## Cfap97, Cilia- and flagella-associated protein 97, Mus musculus [Q6ZPR1]

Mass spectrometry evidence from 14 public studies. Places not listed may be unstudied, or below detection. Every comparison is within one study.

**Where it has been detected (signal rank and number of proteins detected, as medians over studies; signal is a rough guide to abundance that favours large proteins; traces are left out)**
round spermatids — #1800 of 7000 (1 study)
1-cell embryo — #1500 of 2500 (1 study)
late 1-cell embryo — #2600 of 5200 (2 studies, 1700 to 3400)
testis — #3500 of 5900 (3 studies, 3000 to 5000)
IMG microglial cells — #5000 of 8100 (1 study)

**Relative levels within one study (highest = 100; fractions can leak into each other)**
late 1-cell embryo 100, late 2-cell embryo 58, MII oocytes 55, 4-cell embryo 45, down to blastocyst 26

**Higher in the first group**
late 1-cell embryo vs MII oocyte, in mouse oocytes and preimplantation embryos: 1.8× (n=3)
450 mOsm/l medium vs 350 mOsm/l control, both at 37 °C, in quiescent primary lung fibroblasts from mice, grown to confluence in culture: 2× (n=2)
early diplotene vs late pachytene spermatocytes, in sorted male germ cells from mouse testis: 2.2× (n=3)

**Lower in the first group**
Myc knockout vs control, in splenic follicular B cells from mice, sorted and activated in culture with anti-IgM and IL-4 for 24 h: 2.1× (n=3)
LPS and IL-4 (24 h) vs naive, in CD19+ B cells sorted from lymph nodes of adult C57BL/6 mice: 3.6× (n=3)
Compound 27 Elovl1 inhibitor (7 days) vs vehicle, in membrane fraction of bone marrow cells from INR leukemic mice co-cultured with bone marrow endothelial cells: quantified only in 7 d vehicle (n=3)
late 2-cell embryo vs late 1-cell embryo, in mouse oocytes and preimplantation embryos: 1.7× (n=3)
24 h 2D culture of primary hepatocytes vs whole liver, in primary hepatocytes isolated from liver of adult male C57BL/6NTac mice and 2D-cultured vs liver of adult male C57BL/6NTac mice: quantified only in Liver (n=8)
Mov10l1 conditional knockout vs littermate control, in testes of adult mice: 1.8× (n=5)

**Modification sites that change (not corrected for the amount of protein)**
S8 phosphorylation (Q6ZPR1): HBSS starvation (1 h) vs fed DMEM, in ULK1-re-expressing cells, in ULK1/ULK2 double knockout mouse embryonic fibroblasts: 1.6× lower (n=5)
Y496 phosphotyrosine (Q6ZPR1): Fgfr2 lacking exon 18 vs full-length Fgfr2, in mouse NMuMG mammary epithelial cells stably expressing the indicated construct: quantified only in Fgfr2-FL (n=3)